Title: Protein tyrosine kinase 2 (PTK2), Chlorocebus sabaeus

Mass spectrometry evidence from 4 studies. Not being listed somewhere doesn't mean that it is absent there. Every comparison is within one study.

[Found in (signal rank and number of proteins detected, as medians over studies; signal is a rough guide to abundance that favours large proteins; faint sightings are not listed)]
- Vero E6 cells: no. 1700 of 5100 (2 studies, 1300 to 2000)
- Vero E6 cells (Chlorocebus sabaeus with Severe acute respiratory syndrome coronavirus 2): no. 1900 of 4400 (3 studies, 1600 to 2400)
- COS-7 cells: no. 3300 of 7900 (1 study)